**Proteome of primary human skeletal muscle cells on day 1 of serum-free differentiation without IGF1 (rows 1–267 of 4814)**

CD56-positive myoblasts were isolated from thigh (vastus lateralis) muscle biopsies, expanded in serum-containing medium, then switched to a serum-free fusion medium containing fatty acids and carnitine. These cells were harvested one day after the switch, without the growth factor IGF1, so they are at the very start of fusion into myotubes. Whole-cell lysates were analysed by label-free mass spectrometry.

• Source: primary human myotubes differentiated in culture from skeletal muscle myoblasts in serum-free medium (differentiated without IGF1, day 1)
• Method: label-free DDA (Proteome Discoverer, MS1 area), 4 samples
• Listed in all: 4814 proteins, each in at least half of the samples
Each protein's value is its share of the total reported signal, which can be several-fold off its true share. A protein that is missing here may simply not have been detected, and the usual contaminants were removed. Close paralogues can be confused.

{"gene_name": "H2BC18", "description": "Histone H2B type 2-F", "abundance (%)": 2.1}
{"gene_name": "H2AC20", "description": "Histone H2A type 2-C", "abundance (%)": 1.5}
{"gene_name": "VIM", "description": "Vimentin", "abundance (%)": 1.3}
{"gene_name": "GAPDH", "description": "Glyceraldehyde-3-phosphate dehydrogenase", "abundance (%)": 1.1}
{"gene_name": "ANXA2", "description": "Annexin A2", "abundance (%)": 1}
{"gene_name": "ACTG1", "description": "Actin, cytoplasmic 2", "abundance (%)": 0.86}
{"gene_name": "S100A6", "description": "Protein S100-A6", "abundance (%)": 0.84}
{"gene_name": "LDHA", "description": "L-lactate dehydrogenase A chain", "abundance (%)": 0.73}
{"gene_name": "ACTB", "description": "Actin, cytoplasmic 1", "abundance (%)": 0.73}
{"gene_name": "TUBB", "description": "Tubulin beta chain", "abundance (%)": 0.72}
{"gene_name": "RPS3A", "description": "Small ribosomal subunit protein eS1", "abundance (%)": 0.67}
{"gene_name": "ENO1", "description": "Alpha-enolase", "abundance (%)": 0.6}
{"gene_name": "PKM", "description": "Pyruvate kinase PKM", "abundance (%)": 0.59}
{"gene_name": "TAGLN", "description": "Transgelin", "abundance (%)": 0.57}
{"gene_name": "TUBB4B", "description": "Tubulin beta-4B chain", "abundance (%)": 0.52}
{"gene_name": "H4C1", "description": "Histone H4", "abundance (%)": 0.52}
{"gene_name": "H1-5", "description": "Histone H1.5", "abundance (%)": 0.43}
{"gene_name": "EEF1A1", "description": "Elongation factor 1-alpha 1", "abundance (%)": 0.41}
{"gene_name": "ANXA5", "description": "Annexin A5", "abundance (%)": 0.4}
{"gene_name": "TPM4", "description": "Tropomyosin alpha-4 chain", "abundance (%)": 0.37}
{"gene_name": "FLNA", "description": "Filamin-A", "abundance (%)": 0.37}
{"gene_name": "ALDOA", "description": "Fructose-bisphosphate aldolase A", "abundance (%)": 0.37}
{"gene_name": "P4HB", "description": "Protein disulfide-isomerase", "abundance (%)": 0.37}
{"gene_name": "AK4", "description": "Adenylate kinase 4, mitochondrial", "abundance (%)": 0.36}
{"gene_name": "TUBB4A", "description": "Tubulin beta-4A chain", "abundance (%)": 0.36}
{"gene_name": "NNMT", "description": "Nicotinamide N-methyltransferase", "abundance (%)": 0.35}
{"gene_name": "SH3GLB1", "description": "Endophilin-B1", "abundance (%)": 0.34}
{"gene_name": "TPI1", "description": "Triosephosphate isomerase", "abundance (%)": 0.34}
{"gene_name": "CFL1", "description": "Cofilin-1", "abundance (%)": 0.32}
{"gene_name": "H2BC20P", "description": "Putative histone H2B type 2-C", "abundance (%)": 0.31}
{"gene_name": "LMNA", "description": "Prelamin-A/C", "abundance (%)": 0.31}
{"gene_name": "NPM1", "description": "Nucleophosmin", "abundance (%)": 0.31}
{"gene_name": "TAGLN2", "description": "Transgelin-2", "abundance (%)": 0.31}
{"gene_name": "NNT", "description": "NAD(P) transhydrogenase, mitochondrial", "abundance (%)": 0.3}
{"gene_name": "RPS4Y1", "description": "Small ribosomal subunit protein eS4, Y isoform 1", "abundance (%)": 0.3}
{"gene_name": "DES", "description": "Desmin", "abundance (%)": 0.29}
{"gene_name": "YWHAZ", "description": "14-3-3 protein zeta/delta", "abundance (%)": 0.29}
{"gene_name": "COX6C", "description": "Cytochrome c oxidase subunit 6C", "abundance (%)": 0.28}
{"gene_name": "YWHAE", "description": "14-3-3 protein epsilon", "abundance (%)": 0.27}
{"gene_name": "PGK1", "description": "Phosphoglycerate kinase 1", "abundance (%)": 0.27}
{"gene_name": "CALR", "description": "Calreticulin", "abundance (%)": 0.26}
{"gene_name": "PPIA", "description": "Peptidyl-prolyl cis-trans isomerase A", "abundance (%)": 0.25}
{"gene_name": "ANXA1", "description": "Annexin A1", "abundance (%)": 0.23}
{"gene_name": "FLNC", "description": "Filamin-C", "abundance (%)": 0.23}
{"gene_name": "PFN1", "description": "Profilin-1", "abundance (%)": 0.23}
{"gene_name": "HNRNPA2B1", "description": "Heterogeneous nuclear ribonucleoproteins A2/B1", "abundance (%)": 0.23}
{"gene_name": "AHNAK", "description": "Neuroblast differentiation-associated protein AHNAK", "abundance (%)": 0.22}
{"gene_name": "CSRP1", "description": "Cysteine and glycine-rich protein 1", "abundance (%)": 0.22}
{"gene_name": "PRDX1", "description": "Peroxiredoxin-1", "abundance (%)": 0.22}
{"gene_name": "LMAN2", "description": "Vesicular integral-membrane protein VIP36", "abundance (%)": 0.22}
{"gene_name": "CLIC4", "description": "Chloride intracellular channel protein 4", "abundance (%)": 0.22}
{"gene_name": "S100A11", "description": "Protein S100-A11", "abundance (%)": 0.21}
{"gene_name": "PPIB", "description": "Peptidyl-prolyl cis-trans isomerase B", "abundance (%)": 0.21}
{"gene_name": "ANXA6", "description": "Annexin A6", "abundance (%)": 0.21}
{"gene_name": "RPS25", "description": "Small ribosomal subunit protein eS25", "abundance (%)": 0.21}
{"gene_name": "HNRNPA1", "description": "Heterogeneous nuclear ribonucleoprotein A1", "abundance (%)": 0.2}
{"gene_name": "ACTN4", "description": "Alpha-actinin-4", "abundance (%)": 0.2}
{"gene_name": "PRDX6", "description": "Peroxiredoxin-6", "abundance (%)": 0.2}
{"gene_name": "PGAM1", "description": "Phosphoglycerate mutase 1", "abundance (%)": 0.19}
{"gene_name": "RAN", "description": "GTP-binding nuclear protein Ran", "abundance (%)": 0.19}
{"gene_name": "MYH9", "description": "Myosin-9", "abundance (%)": 0.19}
{"gene_name": "YWHAQ", "description": "14-3-3 protein theta", "abundance (%)": 0.19}
{"gene_name": "LDHB", "description": "L-lactate dehydrogenase B chain", "abundance (%)": 0.19}
{"gene_name": "PDIA3", "description": "Protein disulfide-isomerase A3", "abundance (%)": 0.19}
{"gene_name": "HSP90AA1", "description": "Heat shock protein HSP 90-alpha", "abundance (%)": 0.19}
{"gene_name": "NME2", "description": "Nucleoside diphosphate kinase B", "abundance (%)": 0.18}
{"gene_name": "SET", "description": "Protein SET", "abundance (%)": 0.18}
{"gene_name": "HSP90B1", "description": "Endoplasmin", "abundance (%)": 0.18}
{"gene_name": "HSPA8", "description": "Heat shock cognate 71 kDa protein", "abundance (%)": 0.18}
{"gene_name": "RPS13", "description": "Small ribosomal subunit protein uS15", "abundance (%)": 0.17}
{"gene_name": "NDUFS7", "description": "NADH dehydrogenase [ubiquinone] iron-sulfur protein 7, mitochondrial", "abundance (%)": 0.17}
{"gene_name": "ARFGAP3", "description": "ADP-ribosylation factor GTPase-activating protein 3", "abundance (%)": 0.17}
{"gene_name": "SERPINH1", "description": "Serpin H1", "abundance (%)": 0.17}
{"gene_name": "USP14", "description": "Ubiquitin carboxyl-terminal hydrolase 14", "abundance (%)": 0.17}
{"gene_name": "AHSA1", "description": "Activator of 90 kDa heat shock protein ATPase homolog 1", "abundance (%)": 0.17}
{"gene_name": "RPS7", "description": "Small ribosomal subunit protein eS7", "abundance (%)": 0.16}
{"gene_name": "CLIC1", "description": "Chloride intracellular channel protein 1", "abundance (%)": 0.16}
{"gene_name": "MSN", "description": "Moesin", "abundance (%)": 0.16}
{"gene_name": "HSPA5", "description": "Endoplasmic reticulum chaperone BiP", "abundance (%)": 0.16}
{"gene_name": "SRSF6", "description": "Serine/arginine-rich splicing factor 6", "abundance (%)": 0.16}
{"gene_name": "RPS18", "description": "Small ribosomal subunit protein uS13", "abundance (%)": 0.16}
{"gene_name": "CALU", "description": "Calumenin", "abundance (%)": 0.16}
{"gene_name": "TRIT1", "description": "tRNA dimethylallyltransferase", "abundance (%)": 0.16}
{"gene_name": "H3C1", "description": "Histone H3.1", "abundance (%)": 0.16}
{"gene_name": "ARHGDIA", "description": "Rho GDP-dissociation inhibitor 1", "abundance (%)": 0.16}
{"gene_name": "CNN3", "description": "Calponin-3", "abundance (%)": 0.16}
{"gene_name": "RPLP1", "description": "Large ribosomal subunit protein P1", "abundance (%)": 0.16}
{"gene_name": "HNRNPK", "description": "Heterogeneous nuclear ribonucleoprotein K", "abundance (%)": 0.15}
{"gene_name": "H1-4", "description": "Histone H1.4", "abundance (%)": 0.15}
{"gene_name": "RPL23A", "description": "Large ribosomal subunit protein uL23", "abundance (%)": 0.15}
{"gene_name": "NCL", "description": "Nucleolin", "abundance (%)": 0.15}
{"gene_name": "EEF2", "description": "Elongation factor 2", "abundance (%)": 0.15}
{"gene_name": "CSE1L", "description": "Exportin-2", "abundance (%)": 0.14}
{"gene_name": "HMGB1", "description": "High mobility group protein B1", "abundance (%)": 0.14}
{"gene_name": "CPSF3", "description": "Cleavage and polyadenylation specificity factor subunit 3", "abundance (%)": 0.14}
{"gene_name": "ACTN1", "description": "Alpha-actinin-1", "abundance (%)": 0.14}
{"gene_name": "GSTP1", "description": "Glutathione S-transferase P", "abundance (%)": 0.14}
{"gene_name": "CD59", "description": "CD59 glycoprotein", "abundance (%)": 0.14}
{"gene_name": "YWHAB", "description": "14-3-3 protein beta/alpha", "abundance (%)": 0.14}
{"gene_name": "HNRNPD", "description": "Heterogeneous nuclear ribonucleoprotein D0", "abundance (%)": 0.14}
{"gene_name": "H2AZ2", "description": "Histone H2A.V", "abundance (%)": 0.14}
{"gene_name": "CKAP4", "description": "Cytoskeleton-associated protein 4", "abundance (%)": 0.14}
{"gene_name": "RPS27L", "description": "Ribosomal protein eS27-like", "abundance (%)": 0.14}
{"gene_name": "RPLP0", "description": "Large ribosomal subunit protein uL10", "abundance (%)": 0.14}
{"gene_name": "S100A4", "description": "Protein S100-A4", "abundance (%)": 0.14}
{"gene_name": "DNM3", "description": "Dynamin-3", "abundance (%)": 0.13}
{"gene_name": "HMGB2", "description": "High mobility group protein B2", "abundance (%)": 0.13}
{"gene_name": "RPL22", "description": "Large ribosomal subunit protein eL22", "abundance (%)": 0.13}
{"gene_name": "ACAD9", "description": "Complex I assembly factor ACAD9, mitochondrial", "abundance (%)": 0.13}
{"gene_name": "RPS9", "description": "Small ribosomal subunit protein uS4", "abundance (%)": 0.13}
{"gene_name": "ATP5F1B", "description": "ATP synthase F(1) complex subunit beta, mitochondrial", "abundance (%)": 0.13}
{"gene_name": "HNRNPA3", "description": "Heterogeneous nuclear ribonucleoprotein A3", "abundance (%)": 0.13}
{"gene_name": "RPL7", "description": "Large ribosomal subunit protein uL30", "abundance (%)": 0.12}
{"gene_name": "RPS3", "description": "Small ribosomal subunit protein uS3", "abundance (%)": 0.12}
{"gene_name": "DCN", "description": "Decorin", "abundance (%)": 0.12}
{"gene_name": "RPL18", "description": "Large ribosomal subunit protein eL18", "abundance (%)": 0.12}
{"gene_name": "NES", "description": "Nestin", "abundance (%)": 0.12}
{"gene_name": "RPL27", "description": "Large ribosomal subunit protein eL27", "abundance (%)": 0.12}
{"gene_name": "H1-2", "description": "Histone H1.2", "abundance (%)": 0.12}
{"gene_name": "THY1", "description": "Thy-1 membrane glycoprotein", "abundance (%)": 0.12}
{"gene_name": "MDH2", "description": "Malate dehydrogenase, mitochondrial", "abundance (%)": 0.12}
{"gene_name": "ZC3H15", "description": "Zinc finger CCCH domain-containing protein 15", "abundance (%)": 0.12}
{"gene_name": "ALDH1A1", "description": "Aldehyde dehydrogenase 1A1", "abundance (%)": 0.12}
{"gene_name": "CENPE", "description": "Centromere-associated protein E", "abundance (%)": 0.12}
{"gene_name": "HSPD1", "description": "60 kDa heat shock protein, mitochondrial", "abundance (%)": 0.12}
{"gene_name": "SMAD2", "description": "Mothers against decapentaplegic homolog 2", "abundance (%)": 0.12}
{"gene_name": "RPL15", "description": "Large ribosomal subunit protein eL15", "abundance (%)": 0.12}
{"gene_name": "RPL12", "description": "Large ribosomal subunit protein uL11", "abundance (%)": 0.12}
{"gene_name": "RAPGEF6", "description": "Rap guanine nucleotide exchange factor 6", "abundance (%)": 0.12}
{"gene_name": "RPL8", "description": "Large ribosomal subunit protein uL2", "abundance (%)": 0.12}
{"gene_name": "PSMA4", "description": "Proteasome subunit alpha type-4", "abundance (%)": 0.12}
{"gene_name": "KRT8", "description": "Keratin, type II cytoskeletal 8", "abundance (%)": 0.12}
{"gene_name": "LGALS1", "description": "Galectin-1", "abundance (%)": 0.12}
{"gene_name": "HNRNPU", "description": "Heterogeneous nuclear ribonucleoprotein U", "abundance (%)": 0.11}
{"gene_name": "CALD1", "description": "Caldesmon", "abundance (%)": 0.11}
{"gene_name": "TPM1", "description": "Tropomyosin alpha-1 chain", "abundance (%)": 0.11}
{"gene_name": "LYZ", "description": "Lysozyme C", "abundance (%)": 0.11}
{"gene_name": "FUT11", "description": "GDP-fucose protein O-fucosyltransferase 4", "abundance (%)": 0.11}
{"gene_name": "RPL23", "description": "Large ribosomal subunit protein uL14", "abundance (%)": 0.11}
{"gene_name": "CTSD", "description": "Cathepsin D", "abundance (%)": 0.11}
{"gene_name": "CYB5R3", "description": "NADH-cytochrome b5 reductase 3", "abundance (%)": 0.11}
{"gene_name": "WDR1", "description": "WD repeat-containing protein 1", "abundance (%)": 0.11}
{"gene_name": "RPL6", "description": "Large ribosomal subunit protein eL6", "abundance (%)": 0.11}
{"gene_name": "HSP90AB1", "description": "Heat shock protein HSP 90-beta", "abundance (%)": 0.11}
{"gene_name": "FSCN1", "description": "Fascin", "abundance (%)": 0.11}
{"gene_name": "RPSA", "description": "Small ribosomal subunit protein uS2", "abundance (%)": 0.11}
{"gene_name": "RPL7A", "description": "Large ribosomal subunit protein eL8", "abundance (%)": 0.11}
{"gene_name": "RPL31", "description": "Large ribosomal subunit protein eL31", "abundance (%)": 0.11}
{"gene_name": "RBM5", "description": "RNA-binding protein 5", "abundance (%)": 0.11}
{"gene_name": "RPL11", "description": "Large ribosomal subunit protein uL5", "abundance (%)": 0.11}
{"gene_name": "RPS4X", "description": "Small ribosomal subunit protein eS4, X isoform", "abundance (%)": 0.11}
{"gene_name": "GFM2", "description": "Ribosome-releasing factor 2, mitochondrial", "abundance (%)": 0.11}
{"gene_name": "TUBA4A", "description": "Tubulin alpha-4A chain", "abundance (%)": 0.1}
{"gene_name": "ATP5F1A", "description": "ATP synthase F(1) complex subunit alpha, mitochondrial", "abundance (%)": 0.1}
{"gene_name": "CAVIN1", "description": "Caveolae-associated protein 1", "abundance (%)": 0.1}
{"gene_name": "RPS2", "description": "Small ribosomal subunit protein uS5", "abundance (%)": 0.1}
{"gene_name": "CD47", "description": "Leukocyte surface antigen CD47", "abundance (%)": 0.1}
{"gene_name": "CLTC", "description": "Clathrin heavy chain 1", "abundance (%)": 0.1}
{"gene_name": "RPS15A", "description": "Small ribosomal subunit protein uS8", "abundance (%)": 0.1}
{"gene_name": "MARCKS", "description": "Myristoylated alanine-rich C-kinase substrate", "abundance (%)": 0.1}
{"gene_name": "TUBA1A", "description": "Tubulin alpha-1A chain", "abundance (%)": 0.1}
{"gene_name": "CKB", "description": "Creatine kinase B-type", "abundance (%)": 0.099}
{"gene_name": "RPS8", "description": "Small ribosomal subunit protein eS8", "abundance (%)": 0.098}
{"gene_name": "CD44", "description": "CD44 antigen", "abundance (%)": 0.097}
{"gene_name": "RPS20", "description": "Small ribosomal subunit protein uS10", "abundance (%)": 0.097}
{"gene_name": "FLNB", "description": "Filamin-B", "abundance (%)": 0.096}
{"gene_name": "NQO1", "description": "NAD(P)H dehydrogenase [quinone] 1", "abundance (%)": 0.096}
{"gene_name": "RPL27A", "description": "Large ribosomal subunit protein uL15", "abundance (%)": 0.095}
{"gene_name": "RPL9", "description": "Large ribosomal subunit protein uL6", "abundance (%)": 0.095}
{"gene_name": "EEF1G", "description": "Elongation factor 1-gamma", "abundance (%)": 0.094}
{"gene_name": "PEBP1", "description": "Phosphatidylethanolamine-binding protein 1", "abundance (%)": 0.094}
{"gene_name": "TUBB6", "description": "Tubulin beta-6 chain", "abundance (%)": 0.094}
{"gene_name": "TLN1", "description": "Talin-1", "abundance (%)": 0.094}
{"gene_name": "RPL13A", "description": "Large ribosomal subunit protein uL13", "abundance (%)": 0.093}
{"gene_name": "SQOR", "description": "Sulfide:quinone oxidoreductase, mitochondrial", "abundance (%)": 0.093}
{"gene_name": "RPL14", "description": "Large ribosomal subunit protein eL14", "abundance (%)": 0.092}
{"gene_name": "CAP1", "description": "Adenylyl cyclase-associated protein 1", "abundance (%)": 0.091}
{"gene_name": "PLEC", "description": "Plectin", "abundance (%)": 0.091}
{"gene_name": "RPS23", "description": "Small ribosomal subunit protein uS12", "abundance (%)": 0.091}
{"gene_name": "EZR", "description": "Ezrin", "abundance (%)": 0.091}
{"gene_name": "PDIA6", "description": "Protein disulfide-isomerase A6", "abundance (%)": 0.091}
{"gene_name": "RPL13", "description": "Large ribosomal subunit protein eL13", "abundance (%)": 0.091}
{"gene_name": "RPS5", "description": "Small ribosomal subunit protein uS7", "abundance (%)": 0.091}
{"gene_name": "AP2M1", "description": "AP-2 complex subunit mu", "abundance (%)": 0.09}
{"gene_name": "H2AC21", "description": "Histone H2A type 2-B", "abundance (%)": 0.09}
{"gene_name": "CYCS", "description": "Cytochrome c", "abundance (%)": 0.09}
{"gene_name": "PAFAH1B3", "description": "Platelet-activating factor acetylhydrolase IB subunit alpha1", "abundance (%)": 0.09}
{"gene_name": "EIF5A", "description": "Eukaryotic translation initiation factor 5A-1", "abundance (%)": 0.089}
{"gene_name": "CD81", "description": "CD81 antigen", "abundance (%)": 0.089}
{"gene_name": "H3-3A", "description": "Histone H3.3", "abundance (%)": 0.089}
{"gene_name": "RPS6", "description": "Small ribosomal subunit protein eS6", "abundance (%)": 0.088}
{"gene_name": "RPS24", "description": "Small ribosomal subunit protein eS24", "abundance (%)": 0.088}
{"gene_name": "NEXN", "description": "Nexilin", "abundance (%)": 0.088}
{"gene_name": "VCL", "description": "Vinculin", "abundance (%)": 0.087}
{"gene_name": "ITGB1", "description": "Integrin beta-1", "abundance (%)": 0.087}
{"gene_name": "CAPNS1", "description": "Calpain small subunit 1", "abundance (%)": 0.087}
{"gene_name": "SPTAN1", "description": "Spectrin alpha chain, non-erythrocytic 1", "abundance (%)": 0.087}
{"gene_name": "DYNC1H1", "description": "Cytoplasmic dynein 1 heavy chain 1", "abundance (%)": 0.087}
{"gene_name": "CAVIN4", "description": "Caveolae-associated protein 4", "abundance (%)": 0.087}
{"gene_name": "RPL3", "description": "Large ribosomal subunit protein uL3", "abundance (%)": 0.086}
{"gene_name": "RPL24", "description": "Large ribosomal subunit protein eL24", "abundance (%)": 0.086}
{"gene_name": "VBP1", "description": "Prefoldin subunit 3", "abundance (%)": 0.086}
{"gene_name": "RPS19", "description": "Small ribosomal subunit protein eS19", "abundance (%)": 0.085}
{"gene_name": "H3C15", "description": "Histone H3.2", "abundance (%)": 0.085}
{"gene_name": "MYH15", "description": "Myosin-15", "abundance (%)": 0.084}
{"gene_name": "RPS27", "description": "Small ribosomal subunit protein eS27", "abundance (%)": 0.084}
{"gene_name": "TSPO", "description": "Translocator protein", "abundance (%)": 0.084}
{"gene_name": "GALK1", "description": "Galactokinase", "abundance (%)": 0.084}
{"gene_name": "GPI", "description": "Glucose-6-phosphate isomerase", "abundance (%)": 0.084}
{"gene_name": "GSN", "description": "Gelsolin", "abundance (%)": 0.084}
{"gene_name": "PTMA", "description": "Prothymosin alpha", "abundance (%)": 0.083}
{"gene_name": "RPL26", "description": "Large ribosomal subunit protein uL24", "abundance (%)": 0.083}
{"gene_name": "RPL17", "description": "Large ribosomal subunit protein uL22", "abundance (%)": 0.082}
{"gene_name": "EEF1D", "description": "Elongation factor 1-delta", "abundance (%)": 0.082}
{"gene_name": "TTC3", "description": "E3 ubiquitin-protein ligase TTC3", "abundance (%)": 0.081}
{"gene_name": "RPL19", "description": "Large ribosomal subunit protein eL19", "abundance (%)": 0.081}
{"gene_name": "RPL35", "description": "Large ribosomal subunit protein uL29", "abundance (%)": 0.081}
{"gene_name": "VCP", "description": "Transitional endoplasmic reticulum ATPase", "abundance (%)": 0.081}
{"gene_name": "ITCH", "description": "E3 ubiquitin-protein ligase Itchy homolog", "abundance (%)": 0.081}
{"gene_name": "CORO1C", "description": "Coronin-1C", "abundance (%)": 0.081}
{"gene_name": "EEA1", "description": "Early endosome antigen 1", "abundance (%)": 0.081}
{"gene_name": "RACK1", "description": "Small ribosomal subunit protein RACK1", "abundance (%)": 0.081}
{"gene_name": "YWHAG", "description": "14-3-3 protein gamma", "abundance (%)": 0.08}
{"gene_name": "SEPTIN7", "description": "Septin-7", "abundance (%)": 0.08}
{"gene_name": "HNRNPC", "description": "Heterogeneous nuclear ribonucleoproteins C1/C2", "abundance (%)": 0.079}
{"gene_name": "TMED10", "description": "Transmembrane emp24 domain-containing protein 10", "abundance (%)": 0.079}
{"gene_name": "RPS16", "description": "Small ribosomal subunit protein uS9", "abundance (%)": 0.079}
{"gene_name": "MDH1", "description": "Malate dehydrogenase, cytoplasmic", "abundance (%)": 0.079}
{"gene_name": "DLD", "description": "Dihydrolipoyl dehydrogenase, mitochondrial", "abundance (%)": 0.079}
{"gene_name": "PGD", "description": "6-phosphogluconate dehydrogenase, decarboxylating", "abundance (%)": 0.079}
{"gene_name": "RPL21", "description": "Large ribosomal subunit protein eL21", "abundance (%)": 0.077}
{"gene_name": "TKT", "description": "Transketolase", "abundance (%)": 0.077}
{"gene_name": "CAV1", "description": "Caveolin-1", "abundance (%)": 0.077}
{"gene_name": "RPL10A", "description": "Large ribosomal subunit protein uL1", "abundance (%)": 0.077}
{"gene_name": "RPS14", "description": "Small ribosomal subunit protein uS11", "abundance (%)": 0.076}
{"gene_name": "TPM3", "description": "Tropomyosin alpha-3 chain", "abundance (%)": 0.076}
{"gene_name": "SRSF1", "description": "Serine/arginine-rich splicing factor 1", "abundance (%)": 0.075}
{"gene_name": "RPS17", "description": "Small ribosomal subunit protein eS17", "abundance (%)": 0.075}
{"gene_name": "GANAB", "description": "Neutral alpha-glucosidase AB", "abundance (%)": 0.075}
{"gene_name": "PTBP1", "description": "Polypyrimidine tract-binding protein 1", "abundance (%)": 0.075}
{"gene_name": "TUBB2B", "description": "Tubulin beta-2B chain", "abundance (%)": 0.074}
{"gene_name": "RPL35A", "description": "Large ribosomal subunit protein eL33", "abundance (%)": 0.073}
{"gene_name": "PES1", "description": "Pescadillo homolog", "abundance (%)": 0.073}
{"gene_name": "ARF4", "description": "ADP-ribosylation factor 4", "abundance (%)": 0.073}
{"gene_name": "RPL34", "description": "Large ribosomal subunit protein eL34", "abundance (%)": 0.073}
{"gene_name": "RPL29", "description": "Large ribosomal subunit protein eL29", "abundance (%)": 0.073}
{"gene_name": "UBE2N", "description": "Ubiquitin-conjugating enzyme E2 N", "abundance (%)": 0.073}
{"gene_name": "PLEKHA5", "description": "Pleckstrin homology domain-containing family A member 5", "abundance (%)": 0.072}
{"gene_name": "CALM3", "description": "Calmodulin-3", "abundance (%)": 0.072}
{"gene_name": "TUBB3", "description": "Tubulin beta-3 chain", "abundance (%)": 0.072}
{"gene_name": "RPL5", "description": "Large ribosomal subunit protein uL18", "abundance (%)": 0.072}
{"gene_name": "PRKCSH", "description": "Glucosidase 2 subunit beta", "abundance (%)": 0.072}
{"gene_name": "ACOX3", "description": "Peroxisomal acyl-coenzyme A oxidase 3", "abundance (%)": 0.072}
{"gene_name": "LMNB2", "description": "Lamin-B2", "abundance (%)": 0.072}
{"gene_name": "PRDX3", "description": "Thioredoxin-dependent peroxide reductase, mitochondrial", "abundance (%)": 0.072}
{"gene_name": "HDAC4", "description": "Histone deacetylase 4", "abundance (%)": 0.071}
{"gene_name": "GLS", "description": "Glutaminase kidney isoform, mitochondrial", "abundance (%)": 0.071}
{"gene_name": "SGCA", "description": "Alpha-sarcoglycan", "abundance (%)": 0.071}
{"gene_name": "MIF", "description": "Macrophage migration inhibitory factor", "abundance (%)": 0.071}
{"gene_name": "HSPB1", "description": "Heat shock protein beta-1", "abundance (%)": 0.07}
{"gene_name": "CRYAB", "description": "Alpha-crystallin B chain", "abundance (%)": 0.07}
{"gene_name": "PCBP1", "description": "Poly(rC)-binding protein 1", "abundance (%)": 0.07}
{"gene_name": "PRPS1", "description": "Ribose-phosphate pyrophosphokinase 1", "abundance (%)": 0.07}
{"gene_name": "RPL4", "description": "Large ribosomal subunit protein uL4", "abundance (%)": 0.07}
{"gene_name": "RPN2", "description": "Dolichyl-diphosphooligosaccharide--protein glycosyltransferase subunit 2", "abundance (%)": 0.069}
{"gene_name": "FHL1", "description": "Four and a half LIM domains protein 1", "abundance (%)": 0.069}
{"gene_name": "SEPTIN2", "description": "Septin-2", "abundance (%)": 0.069}

Values are each protein's share of the summed protein signal. Histones, vimentin, glycolytic enzymes (GAPDH, LDHA, ENO1, PKM) and cytoskeletal actins and tubulins rank highest, as expected for cells that have only just left a proliferative state. Desmin is already detected among the abundant proteins, while smooth-muscle-type transgelin and S100A6 show the cultures still resemble mononuclear myoblasts more than mature fibres. RPS4Y1 reflects the two male donors among the four.